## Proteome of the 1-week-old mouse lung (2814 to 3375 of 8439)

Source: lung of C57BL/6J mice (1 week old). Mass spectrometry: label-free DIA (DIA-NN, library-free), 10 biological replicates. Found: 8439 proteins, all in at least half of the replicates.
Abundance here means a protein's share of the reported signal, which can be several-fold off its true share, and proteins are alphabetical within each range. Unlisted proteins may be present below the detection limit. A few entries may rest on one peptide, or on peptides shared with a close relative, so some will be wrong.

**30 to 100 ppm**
A4gnt (Alpha-1,4-N-acetylglucosaminyltransferase); Aars2 (Alanine--tRNA ligase, mitochondrial); Abhd12 (Lysophosphatidylserine lipase ABHD12); Acot8 (Acyl-coenzyme A thioesterase 8); Acp6 (Lysophosphatidic acid phosphatase type 6); Ado (2-aminoethanethiol dioxygenase); Aga (N(4)-(beta-N-acetylglucosaminyl)-L-asparaginase); Anapc1 (Anaphase-promoting complex subunit 1); Ano6 (Anoctamin-6); Ap3m1 (AP-3 complex subunit mu-1); Arid1b (AT-rich interactive domain-containing protein 1B); Arl2 (ADP-ribosylation factor-like protein 2); Atg7 (Ubiquitin-like modifier-activating enzyme ATG7); Atrx (Transcriptional regulator ATRX); Bacc1 (BPTF-associated chromatin complex component 1); Bcas2 (Pre-mRNA-splicing factor SPF27); Bzw2 (eIF5-mimic protein 1); Carm1 (Histone-arginine methyltransferase CARM1); Ccdc124 (Coiled-coil domain-containing protein 124); Ccdc6 (Coiled-coil domain-containing protein 6); Ccs (Copper chaperone for superoxide dismutase); Cdk11b (Cyclin-dependent kinase 11B); Ces2c (Acylcarnitine hydrolase); Cfb (Complement factor B); Chchd4 (Mitochondrial intermembrane space import and assembly protein 40); Chordc1 (Cysteine and histidine-rich domain-containing protein 1); Clasp1 (CLIP-associating protein 1).
Clpp (ATP-dependent Clp protease proteolytic subunit, mitochondrial); Cmbl (Carboxymethylenebutenolidase homolog); Coa3 (Cytochrome c oxidase assembly factor 3 homolog, mitochondrial); Cog7 (Conserved oligomeric Golgi complex subunit 7); Crat (Carnitine O-acetyltransferase); Cstf3 (Cleavage stimulation factor subunit 3); Cwc15 (Spliceosome-associated protein CWC15 homolog); Dctn4 (Dynactin subunit 4); Dhx29 (ATP-dependent RNA helicase DHX29); Dlgap4 (Disks large-associated protein 4); Dnajc13 (DnaJ heat shock protein family (Hsp40) member C13); Dnajc7 (DnaJ homolog subfamily C member 7); Dsp (Desmoplakin); Dtymk (Thymidylate kinase); Ear1 (Eosinophil cationic protein 1); Echdc1 (Ethylmalonyl-CoA decarboxylase); Ednra (Endothelin-1 receptor); Eif2b5 (Translation initiation factor eIF2B subunit epsilon); Eif4g3 (Eukaryotic translation initiation factor 4 gamma 3); Elp3 (Elongator complex protein 3); Emb (Embigin); Emc6 (ER membrane protein complex subunit 6); Emc7 (Endoplasmic reticulum membrane protein complex subunit 7); Epb41l5 (Band 4.1-like protein 5); Epn2 (Epsin-2); Ethe1 (Persulfide dioxygenase ETHE1, mitochondrial); Evl (Ena/VASP-like protein).
Evpl (Envoplakin); Fam114a1 (Protein Noxp20); Fam3c (Protein FAM3C); Fhl2 (Four and a half LIM domains protein 2); Fkbp11 (Peptidyl-prolyl cis-trans isomerase FKBP11); Flot2 (Flotillin-2); Fn3krp (Ketosamine-3-kinase); Fnbp1l (Formin-binding protein 1-like); Frg1 (Protein FRG1); Fto (Alpha-ketoglutarate-dependent dioxygenase FTO); Fundc2 (FUN14 domain-containing protein 2); Galns (N-acetylgalactosamine-6-sulfatase); Gapvd1 (GTPase-activating protein and VPS9 domain-containing protein 1); Glis2 (Zinc finger protein GLIS2); Gm6569 (Predicted gene 6569); Gmppa (Mannose-1-phosphate guanylyltransferase regulatory subunit alpha); Golga4 (Golgin subfamily A member 4); Gpkow (G-patch domain and KOW motifs-containing protein); Gpx8 (Probable glutathione peroxidase 8); Grik2 (Glutamate receptor ionotropic, kainate 2); Gtf2b (Transcription initiation factor IIB); H2-K1 (H-2 class I histocompatibility antigen, K-B alpha chain); Homer1 (Homer protein homolog 1); Ifi47 (GTP-binding protein); Ighv1-81 (Immunoglobulin heavy variable 1-81); Igkv5-39 (Immunoglobulin kappa variable 5-39); Igkv6-15 (Immunoglobulin kappa variable 6-15).
Ints3 (Integrator complex subunit 3); Iqsec1 (IQ motif and SEC7 domain-containing protein 1); Irf2bpl (Probable E3 ubiquitin-protein ligase IRF2BPL); Itgb2 (Integrin beta-2); Itih4 (Inter alpha-trypsin inhibitor, heavy chain 4); Jcad (Junctional cadherin 5-associated protein); Llgl2 (LLGL scribble cell polarity complex component 2); Lrrc57 (Leucine-rich repeat-containing protein 57); Mag (Myelin-associated glycoprotein); Map2k7 (Dual specificity mitogen-activated protein kinase kinase 7); Mapk9 (Mitogen-activated protein kinase 9); Mbd3 (Methyl-CpG-binding domain protein 3); Mbnl3 (Muscleblind-like protein 3); Mia3 (Transport and Golgi organization protein 1 homolog); Mmut (Methylmalonyl-CoA mutase, mitochondrial); Mospd2 (Motile sperm domain-containing protein 2); Mpst (3-mercaptopyruvate sulfurtransferase); Mrc1 (Macrophage mannose receptor 1); Mrpl58 (Large ribosomal subunit protein mL62); Mtmr2 (Phosphatidylinositol-3,5-bisphosphate 3-phosphatase MTMR2); Ncbp2 (Nuclear cap-binding protein subunit 2); Ndrg2 (Protein NDRG2); Ndufaf2 (NADH dehydrogenase [ubiquinone] 1 alpha subcomplex assembly factor 2); Nfyc (Nuclear transcription factor Y subunit gamma); Nipsnap1 (Protein NipSnap homolog 1); Nsdhl (Sterol-4-alpha-carboxylate 3-dehydrogenase, decarboxylating); Nt5c3b (7-methylguanosine phosphate-specific 5'-nucleotidase).
Nub1 (NEDD8 ultimate buster 1); Nup133 (Nuclear pore complex protein Nup133); Nup214 (Nuclear pore complex protein Nup214); Nup35 (Nucleoporin NUP35); Nup54 (Nuclear pore complex protein Nup54); Nup58 (Nucleoporin p58/p45); Ocln (Occludin); Opa1 (Dynamin-like GTPase OPA1, mitochondrial); Osbpl8 (Oxysterol-binding protein-related protein 8); Osbpl9 (Oxysterol-binding protein-related protein 9); P4ha2 (Prolyl 4-hydroxylase subunit alpha-2); Pcolce (Procollagen C-endopeptidase enhancer 1); Pde3a (cGMP-inhibited 3',5'-cyclic phosphodiesterase 3A); Pelp1 (Proline-, glutamic acid- and leucine-rich protein 1); Phc2 (Polyhomeotic-like protein 2); Phex (Phosphate-regulating neutral endopeptidase PHEX); Pip5k1c (Phosphatidylinositol 4-phosphate 5-kinase type-1 gamma); Pir (Pirin); Plcd1 (1-phosphatidylinositol 4,5-bisphosphate phosphodiesterase delta-1); Plekhf2 (Pleckstrin homology domain-containing family F member 2); Plrg1 (Pleiotropic regulator 1); Pmfbp1 (Polyamine-modulated factor 1-binding protein 1); Pml (Protein PML); Polr2e (DNA-directed RNA polymerases I, II, and III subunit RPABC1); Ppox (Protoporphyrinogen oxidase); Ppp5c (Serine/threonine-protein phosphatase 5); Ppt2 (Lysosomal thioesterase PPT2).
Prdx6b (Peroxiredoxin-6); Prpf38b (Pre-mRNA-splicing factor 38B); Prpsap1 (Phosphoribosyl pyrophosphate synthase-associated protein 1); Psmf1 (Proteasome inhibitor PI31 subunit); Psmg1 (Proteasome assembly chaperone 1); Ptpn13 (Tyrosine-protein phosphatase non-receptor type 13); Ptpn23 (Tyrosine-protein phosphatase non-receptor type 23); Ptrhd1 (Putative peptidyl-tRNA hydrolase PTRHD1); Pycard (Apoptosis-associated speck-like protein containing a CARD); Rab3d (Ras-related protein Rab-3D); Rbfox2 (RNA binding protein fox-1 homolog 2); Rcsd1 (CapZ-interacting protein); Rexo2 (Oligoribonuclease, mitochondrial); Rfk (Riboflavin kinase); RO60 (RNA-binding protein Ro60); Rsl1d1 (Ribosomal L1 domain-containing protein 1); RtcA (RNA 3'-terminal phosphate cyclase); Seh1l (Nucleoporin SEH1); Selenon (Selenoprotein N); Serpinf1 (Pigment epithelium-derived factor); Serping1 (Plasma protease C1 inhibitor); Setd3 (Actin-histidine N-methyltransferase); Shmt1 (Serine hydroxymethyltransferase, cytosolic); Slain2 (SLAIN motif-containing protein 2); Slc12a4 (Solute carrier family 12 member 4); Slc29a1 (Equilibrative nucleoside transporter 1); Smap2 (Stromal membrane-associated protein 2).
Smarcd2 (SWI/SNF-related matrix-associated actin-dependent regulator of chromatin subfamily D member 2); Smpd2 (Sphingomyelin phosphodiesterase 2); Snf8 (Vacuolar-sorting protein SNF8); Srp14 (Signal recognition particle 14 kDa protein); Srpk1 (SRSF protein kinase 1); Stk3 (Serine/threonine-protein kinase 3); Stk39 (STE20/SPS1-related proline-alanine-rich protein kinase); Stxbp2 (Syntaxin-binding protein 2); Stxbp3 (Syntaxin-binding protein 3); Supt4h1a/Supt4h1b (Transcription elongation factor SPT4-A); Susd2 (Sushi domain-containing protein 2); Synpo (Synaptopodin); Tbl1x (F-box-like/WD repeat-containing protein TBL1X); Tbl2 (Transducin beta-like protein 2); Tcof1 (Treacle protein); Thoc3 (THO complex subunit 3); Timm10 (Mitochondrial import inner membrane translocase subunit Tim10); Timm8b (Mitochondrial import inner membrane translocase subunit Tim8 B); Tle3 (Transducin-like enhancer protein 3); Tmem167a (Protein kish-A); Tmem63b (Mechanosensitive cation channel TMEM63B); Tnpo3 (Transportin-3); Tnxb (Tenascin XB); Tomm5 (Mitochondrial import receptor subunit TOM5 homolog); Ubxn7 (UBX domain-containing protein 7); Unc119b (Protein unc-119 homolog B); Usp3 (Ubiquitin carboxyl-terminal hydrolase 3).
Vkorc1l1 (Vitamin K epoxide reductase complex subunit 1-like protein 1); Vps28 (Vacuolar protein sorting-associated protein 28 homolog); Vps45 (Vacuolar protein sorting-associated protein 45); Wls (Protein wntless homolog); Xrcc5 (X-ray repair cross-complementing protein 5); Yif1b (Protein YIF1B); Yy1 (Transcriptional repressor protein YY1); Zfr (Zinc finger RNA-binding protein).

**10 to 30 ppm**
Aarsd1 (Alanyl-tRNA editing protein Aarsd1); Aass (Alpha-aminoadipic semialdehyde synthase, mitochondrial); Acss2 (Acetyl-coenzyme A synthetase, cytoplasmic); Acss3 (Acyl-CoA synthetase short-chain family member 3, mitochondrial); Ada (Adenosine deaminase); Adgrf5 (Adhesion G protein-coupled receptor F5); Adgrl2 (Adhesion G protein-coupled receptor L2); Adi1 (Acireductone dioxygenase); Adipoq (Adiponectin); Adnp (Activity-dependent neuroprotector homeobox protein); Agpat1 (1-acyl-sn-glycerol-3-phosphate acyltransferase alpha); Agt (Angiotensinogen); Ahctf1 (Protein ELYS); Ahnak2 (AHNAK nucleoprotein 2); Ak4 (Adenylate kinase 4, mitochondrial); Akap8 (A-kinase anchor protein 8); Akr1c19 (Aldo-keto reductase family 1, member C19); Aldh1b1 (Aldehyde dehydrogenase X, mitochondrial); Aldh5a1 (Succinate-semialdehyde dehydrogenase, mitochondrial); Alg2 (Alpha-1,3/1,6-mannosyltransferase ALG2).
Alg5 (Dolichyl-phosphate beta-glucosyltransferase); Amer2 (APC membrane recruitment protein 2); Anapc13 (Anaphase-promoting complex subunit 13); Anapc5 (Anaphase-promoting complex subunit 5); Ankrd12 (Ankyrin repeat domain 12); Ankrd17 (Ankyrin repeat domain-containing protein 17); Anks1a (Ankyrin repeat and SAM domain-containing protein 1A); Antxr2 (Anthrax toxin receptor 2); Aox4 (Aldehyde oxidase 4); Araf (Serine/threonine-protein kinase A-Raf); Arap3 (Arf-GAP with Rho-GAP domain, ANK repeat and PH domain-containing protein 3); Arfgef1 (Brefeldin A-inhibited guanine nucleotide-exchange protein 1); Arfgef2 (Brefeldin A-inhibited guanine nucleotide-exchange protein 2); Arhgap18 (Rho GTPase-activating protein 18); Arhgap25 (Rho GTPase-activating protein 25); Arih1 (E3 ubiquitin-protein ligase ARIH1); Armc1 (Armadillo repeat-containing protein 1); Asxl1 (Polycomb group protein ASXL1); Atp11a (Phospholipid-transporting ATPase IH); Atp13a1 (Endoplasmic reticulum transmembrane helix translocase).
Atxn7l3b (Ataxin-7-like protein 3B); Babam1 (BRISC and BRCA1-A complex member 1); Bag3 (BAG family molecular chaperone regulator 3); Bag5 (BAG family molecular chaperone regulator 5); Baiap2 (BAR/IMD domain-containing adapter protein 2); Bin2 (Bridging integrator 2); Bnip2 (BCL2/adenovirus E1B 19 kDa protein-interacting protein 2); Brox (BRO1 domain-containing protein BROX); Cand2 (Cullin-associated NEDD8-dissociated protein 2); Cbr4 (3-oxoacyl-[acyl-carrier-protein] reductase); Ccdc141 (Coiled-coil domain-containing protein 141); Ccdc9 (Coiled-coil domain-containing protein 9); Ccny (Cyclin-Y); Cd63 (CD63 antigen); Cdc42ep4 (Cdc42 effector protein 4); Cdc73 (Parafibromin); Cdk5rap3 (CDK5 regulatory subunit-associated protein 3); Cdkn1b (Cyclin-dependent kinase inhibitor 1B); Cdkn2aip (CDKN2A-interacting protein); Cebpb (CCAAT/enhancer-binding protein beta).
Cenpv (Centromere protein V); Cep170 (Centrosomal protein of 170 kDa); Ces3a (Carboxylesterase 3A); Cfap20 (Cilia- and flagella-associated protein 20); Cgnl1 (Cingulin-like protein 1); Chil3 (Chitinase-like protein 3); Chmp6 (Charged multivesicular body protein 6); Chp1 (Calcineurin B homologous protein 1); Clec14a (C-type lectin domain family 14 member A); Clec3b (Tetranectin); Clu (Clusterin); Cmya5 (Cardiomyopathy-associated protein 5); Cnih4 (Protein cornichon homolog 4); Cnrip1 (CB1 cannabinoid receptor-interacting protein 1); Coasy (Bifunctional coenzyme A synthase); Cog6 (Conserved oligomeric Golgi complex subunit 6); Commd2 (COMM domain-containing protein 2); Coro2b (Coronin-2B); Crot (Peroxisomal carnitine O-octanoyltransferase); Ctdp1 (RNA polymerase II subunit A C-terminal domain phosphatase).
Cyb561a3 (Lysosomal membrane ascorbate-dependent ferrireductase CYB561A3); Cyb5r1 (NADH-cytochrome b5 reductase 1); Cybb (NADPH oxidase 2); Cybc1 (Cytochrome b-245 chaperone 1); Dab2 (Disabled homolog 2); Dab2ip (Disabled homolog 2-interacting protein); Ddx56 (Probable ATP-dependent RNA helicase DDX56); Dis3 (Exosome complex exonuclease RRP44); Dnaja3 (DnaJ homolog subfamily A member 3, mitochondrial); Dnajc11 (DnaJ homolog subfamily C member 11); Dnajc9 (DnaJ homolog subfamily C member 9); Dock6 (Dedicator of cytokinesis protein 6); Dtd1 (D-aminoacyl-tRNA deacylase 1); Dtna (Dystrobrevin alpha); Duox2 (NAD(P)H oxidase (H(2)O(2)-forming)); Dut (Deoxyuridine 5'-triphosphate nucleotidohydrolase); Dynll1 (Dynein light chain 1, cytoplasmic); Ear6 (Ear6 protein); Eef1e1 (Eukaryotic translation elongation factor 1 epsilon-1); Eefsec (Selenocysteine-specific elongation factor).
Efemp1 (EGF-containing fibulin-like extracellular matrix protein 1); Efl1 (Elongation factor-like GTPase 1); Efnb1 (Ephrin-B1); Egflam (Pikachurin); Elp1 (Elongator complex protein 1); Elp2 (Elongator complex protein 2); Emc10 (ER membrane protein complex subunit 10); Emc4 (ER membrane protein complex subunit 4); Epn1 (Epsin-1); Eps8l1 (Epidermal growth factor receptor kinase substrate 8-like protein 1); Erc1 (ELKS/Rab6-interacting/CAST family member 1); Eri3 (ERI1 exoribonuclease 3); Ermp1 (Endoplasmic reticulum metallopeptidase 1); Exoc1 (Exocyst complex component 1); Exoc4 (Exocyst complex component 4); Exosc7 (Exosome complex exonuclease RRP42); Exosc8 (Exosome complex component RRP43); Fads1 (Acyl-CoA (8-3)-desaturase); Fbxo22 (F-box only protein 22); Fip1l1 (Pre-mRNA 3'-end-processing factor FIP1).
Fkbp7 (Peptidyl-prolyl cis-trans isomerase FKBP7); Fmr1 (Fragile X messenger ribonucleoprotein 1); Frmd8 (FERM domain-containing protein 8); Fxr2 (RNA-binding protein FXR2); Fxyd1 (Phospholemman); Fyttd1 (UAP56-interacting factor); Gak (Cyclin-G-associated kinase); Galm (Galactose mutarotase); Gatad2b (Transcriptional repressor p66-beta); Gatd1 (Glutamine amidotransferase-like class 1 domain-containing protein 1); Gbp7 (Guanylate-binding protein 7); Gcdh (Glutaryl-CoA dehydrogenase, mitochondrial); Gcsh (Glycine cleavage system H protein, mitochondrial); Gda (Guanine deaminase); Get4 (Golgi to ER traffic protein 4 homolog); Gfm1 (Elongation factor G, mitochondrial); Ghitm (Growth hormone-inducible transmembrane protein); Gid8 (Glucose-induced degradation protein 8 homolog); Glrx5 (Glutaredoxin-related protein 5, mitochondrial); Gnai1 (Guanine nucleotide-binding protein G(i) subunit alpha-1).
Gng10 (Guanine nucleotide-binding protein G(I)/G(S)/G(O) subunit gamma-10); Gnl1 (Guanine nucleotide-binding protein-like 1); Golga2 (Golgin subfamily A member 2); Grb10 (Growth factor receptor-bound protein 10); Grk2 (Beta-adrenergic receptor kinase 1); Gstm4 (Glutathione S-transferase Mu 4); Gtf3c4 (General transcription factor 3C polypeptide 4); Hat1 (Histone acetyltransferase type B catalytic subunit); Hccs (Holocytochrome c-type synthase); Hectd1 (E3 ubiquitin-protein ligase HECTD1); Herc4 (Probable E3 ubiquitin-protein ligase HERC4); Hint2 (Adenosine 5'-monophosphoramidase HINT2); Hrg (Histidine-rich glycoprotein); Hspa14 (Heat shock 70 kDa protein 14); Hspb8 (Heat shock protein beta-8); Ibtk (Inhibitor of Bruton tyrosine kinase); Ighv5-9-1 (Immunoglobulin heavy variable 5-9-1); Iigp1 (Interferon-inducible GTPase 1); Ikbkb (Inhibitor of nuclear factor kappa-B kinase subunit beta); Ilkap (Integrin-linked kinase-associated serine/threonine phosphatase 2C).
Irf3 (Interferon regulatory factor 3); Isoc2a (Isochorismatase domain-containing protein 2A); Itga9 (Integrin alpha-9); Itsn1 (Intersectin-1); Iws1 (Protein IWS1 homolog); Jak1 (Tyrosine-protein kinase JAK1); Jph2 (Junctophilin-2); Jpt1 (Jupiter microtubule associated homolog 1); Khdrbs3 (KH domain-containing, RNA-binding, signal transduction-associated protein 3); Kif1b (Kinesin-like protein KIF1B); Lamtor5 (Ragulator complex protein LAMTOR5); Lancl2 (LanC-like protein 2); Lbh (Protein LBH); Lgals3bp (Galectin-3-binding protein); Limd2 (LIM domain-containing protein 2); Lims2 (LIM and senescent cell antigen-like-containing domain protein 2); Lman2l (VIP36-like protein); Lrba (Lipopolysaccharide-responsive and beige-like anchor protein); Lsm12 (Protein LSM12); Lsm2 (U6 snRNA-associated Sm-like protein LSm2).
Luzp1 (Leucine zipper protein 1); Lyrm4 (LYR motif-containing protein 4); Mab21l4 (Protein mab-21-like 4); Map2k6 (Dual specificity mitogen-activated protein kinase kinase 6); Marchf6 (E3 ubiquitin-protein ligase MARCHF6); Mark2 (Serine/threonine-protein kinase MARK2); Mavs (Mitochondrial antiviral-signaling protein); Mboat7 (Membrane-bound acylglycerophosphatidylinositol O-acyltransferase MBOAT7); Mecr (Enoyl-[acyl-carrier-protein] reductase, mitochondrial); Mien1 (Migration and invasion enhancer 1); Mink1 (Misshapen-like kinase 1); Mix23 (Protein MIX23); Mmp2 (72 kDa type IV collagenase); Mrto4 (mRNA turnover protein 4 homolog); Msh6 (DNA mismatch repair protein Msh6); Mtatp8 (ATP synthase F(0) complex subunit 8); Mtmr6 (Phosphatidylinositol-3,5-bisphosphate 3-phosphatase MTMR6); Mtmr9 (Myotubularin-related protein 9); Mtss2 (Protein MTSS 2); Muc5b (Mucin 5, subtype B, tracheobronchial).
Ndrg3 (Protein NDRG3); Necap1 (Adaptin ear-binding coat-associated protein 1); Nectin2 (Nectin-2); Nek9 (Serine/threonine-protein kinase Nek9); Nfs1 (Cysteine desulfurase); Nfu1 (NFU1 iron-sulfur cluster scaffold homolog, mitochondrial); Nme3 (Nucleoside diphosphate kinase 3); Nras (GTPase NRas); Nrcam (Neuronal cell adhesion molecule); Nrf1 (Nuclear respiratory factor 1); Nt5c2 (Cytosolic purine 5'-nucleotidase); Ntmt1 (N-terminal Xaa-Pro-Lys N-methyltransferase 1); Nudt14 (Uridine diphosphate glucose pyrophosphatase NUDT14); Nudt16 (U8 snoRNA-decapping enzyme); Nudt4 (Diphosphoinositol polyphosphate phosphohydrolase 2); Nup107 (Nuclear pore complex protein Nup107); Nup160 (Nuclear pore complex protein Nup160); Nup188 (Nucleoporin NUP188); Nup37 (Nucleoporin Nup37); Nup50 (Nuclear pore complex protein Nup50).
Nup62 (Nuclear pore glycoprotein p62); Pals1 (Protein PALS1); Papola (Poly(A) polymerase alpha); Pard6b (Partitioning defective 6 homolog beta); Parn (Poly(A)-specific ribonuclease PARN); Pax7 (Paired box protein Pax-7); Pcyox1l (Prenylcysteine oxidase 1-like); Pdk2 ([Pyruvate dehydrogenase (acetyl-transferring)] kinase isozyme 2, mitochondrial); Pdk3 ([Pyruvate dehydrogenase (acetyl-transferring)] kinase isozyme 3, mitochondrial); Pex14 (Peroxisomal membrane protein PEX14); Pfn3 (Profilin-3); Pggt1b (Geranylgeranyl transferase type-1 subunit beta); Pgs1 (CDP-diacylglycerol--glycerol-3-phosphate 3-phosphatidyltransferase, mitochondrial); Phf2 (Lysine-specific demethylase PHF2); Pigk (GPI-anchor transamidase); Pigs (GPI-anchor transamidase component PIGS); Pigx (GPI alpha-1,4-mannosyltransferase I, stabilizing subunit); Pik3r1 (Phosphatidylinositol 3-kinase regulatory subunit alpha); Pip4k2b (Phosphatidylinositol 5-phosphate 4-kinase type-2 beta); Pltp (Phospholipid transfer protein).
Pmpca (Mitochondrial-processing peptidase subunit alpha); Poglut2 (Protein O-glucosyltransferase 2); Poldip3 (Polymerase delta-interacting protein 3); Ppp1r12b (Protein phosphatase 1 regulatory subunit 12B); Ppp1r8 (Nuclear inhibitor of protein phosphatase 1); Ppp2r5e (Serine/threonine-protein phosphatase 2A 56 kDa regulatory subunit epsilon isoform); Ppt1 (Palmitoyl-protein thioesterase 1); Praf2 (PRA1 family protein 2); Prc1 (Protein regulator of cytokinesis 1); Prelp (Prolargin); Prkag1 (5'-AMP-activated protein kinase subunit gamma-1); Prkd2 (Serine/threonine-protein kinase D2); Prorsd1 (Prolyl-tRNA synthetase associated domain-containing protein 1); Psmb10 (Proteasome subunit beta type-10); Pten (Phosphatidylinositol 3,4,5-trisphosphate 3-phosphatase and dual-specificity protein phosphatase PTEN); Ptges (Prostaglandin E synthase); Ptpra (Receptor-type tyrosine-protein phosphatase alpha); Ptprc (Receptor-type tyrosine-protein phosphatase C); Q9D454 (Uncharacterized protein CXorf49 homolog); Qrich1 (Transcriptional regulator QRICH1).
Rab13 (Ras-related protein Rab-13); Rab32 (Ras-related protein Rab-32); Rab33b (Ras-related protein Rab-33B); Rab4b (Ras-related protein Rab-4B); Rabac1 (Prenylated Rab acceptor protein 1); Rabep2 (Rab GTPase-binding effector protein 2); Rabggta (Geranylgeranyl transferase type-2 subunit alpha); Rabl6 (Rab-like protein 6); Rae1 (mRNA export factor); Raph1 (Ras association (RalGDS/AF-6) and pleckstrin homology domains 1); Rbm4 (RNA-binding protein 4); Rbms3 (RNA-binding motif, single-stranded-interacting protein 3); Rcor1 (REST corepressor 1); Rdh11 (Retinol dehydrogenase 11); Rimoc1 (RAB7A-interacting MON1-CCZ1 complex subunit 1); Romo1 (Reactive oxygen species modulator 1); Rp2 (Protein XRP2); Rpe (Ribulose-phosphate 3-epimerase); Rpl22l1 (Ribosomal protein eL22-like 1); Rps6ka1 (Ribosomal protein S6 kinase alpha-1).
Rps6kb1 (Ribosomal protein S6 kinase beta-1); Safb2 (Scaffold attachment factor B2); Scrib (Protein scribble homolog); Scrn2 (Secernin-2); Sec16a (Protein transport protein Sec16A); Selenom (Selenoprotein M); Selenot (Thioredoxin reductase-like selenoprotein T); Serf2 (Small EDRK-rich factor 2); Serinc3 (Serine incorporator 3); Sh3bp1 (SH3 domain-binding protein 1); Shc1 (SHC-transforming protein 1); Shroom3 (Protein Shroom3); Sin3a (Paired amphipathic helix protein Sin3a); Sipa1 (Signal-induced proliferation-associated protein 1); Slc30a7 (Zinc transporter 7); Slc44a1 (Choline transporter-like protein 1); Smap (Small acidic protein); Smarcc1 (SWI/SNF complex subunit SMARCC1); Smc4 (Structural maintenance of chromosomes protein 4); Smdt1 (Essential MCU regulator, mitochondrial).
Sms (Spermine synthase); Snap29 (Synaptosomal-associated protein 29); Snx17 (Sorting nexin-17); Snx27 (Sorting nexin-27); Spag7 (Sperm-associated antigen 7); Sra1 (Steroid receptor RNA activator 1); Ssu72 (RNA polymerase II subunit A C-terminal domain phosphatase SSU72); Stab1 (Stabilin-1); Stag1 (Cohesin subunit SA-1); Stfa3 (Stefin-3); Strip1 (Striatin-interacting protein 1); Stx8 (Syntaxin-8); Suox (Sulfite oxidase, mitochondrial); Syngr2 (Synaptogyrin-2); Tapbp (Tapasin); Tbcc (Tubulin-specific chaperone C); Tbcd (Tubulin-specific chaperone D); Tdg (G/T mismatch-specific thymine DNA glycosylase); Tex52 (Testis-expressed protein 52); Thoc6 (THO complex subunit 6 homolog).
Timm9 (Mitochondrial import inner membrane translocase subunit Tim9); Tinag (Tubulo-interstitial nephritis antigen); Tle1 (Transducin-like enhancer protein 1); Tln2 (Talin-2); Tmem11 (Transmembrane protein 11, mitochondrial); Tmem165 (Putative divalent cation/proton antiporter TMEM165); Tmem214 (Transmembrane protein 214); Tmem9b (Transmembrane protein 9B); Tmod1 (Tropomodulin-1); Tnfaip8l1 (Tumor necrosis factor alpha-induced protein 8-like protein 1); Tprg1l (Tumor protein p63-regulated gene 1-like protein); Tprkb (EKC/KEOPS complex subunit Tprkb); Trappc12 (Trafficking protein particle complex subunit 12); Trir (Telomerase RNA component interacting RNase); Tsc22d3 (TSC22 domain family protein 3); Ttbk1 (Tau-tubulin kinase 1); Tubb4a (Tubulin beta-4A chain); Tusc3 (Dolichyl-diphosphooligosaccharide--protein glycosyltransferase subunit TUSC3); Uaca (Uveal autoantigen with coiled-coil domains and ankyrin repeats); Ubap2 (Ubiquitin-associated protein 2).
Ube2l6 (Ubiquitin/ISG15-conjugating enzyme E2 L6); Ube2r2 (Ubiquitin-conjugating enzyme E2 R2); Ube2v1 (Ubiquitin-conjugating enzyme E2 variant 1); Ube4b (Ubiquitin conjugation factor E4 B); Ubr1 (E3 ubiquitin-protein ligase UBR1); Uevld (Ubiquitin-conjugating enzyme E2 variant 3); Unc45a (Protein unc-45 homolog A); Upp1 (Uridine phosphorylase 1); Uqcc2 (Ubiquinol-cytochrome c reductase complex assembly factor 2); Usp10 (Ubiquitin carboxyl-terminal hydrolase 10); Usp47 (Ubiquitin carboxyl-terminal hydrolase 47); Vcam1 (Vascular cell adhesion protein 1); Vmp1 (Vacuole membrane protein 1); Vps13c (Intermembrane lipid transfer protein VPS13C); Vps16 (Vacuolar protein sorting-associated protein 16 homolog); Vti1b (Vesicle transport through interaction with t-SNAREs homolog 1B); Wdr18 (WD repeat-containing protein 18); Wdr37 (WD repeat-containing protein 37); Wipi1 (WD repeat domain phosphoinositide-interacting protein 1); Wwc2 (Protein WWC2).
Xrcc1 (DNA repair protein XRCC1); Yipf4 (Protein YIPF4); Zc2hc1c (Zinc finger C2HC domain-containing protein 1C); Zc3hav1 (Zinc finger CCCH-type antiviral protein 1); Znf326 (DBIRD complex subunit ZNF326).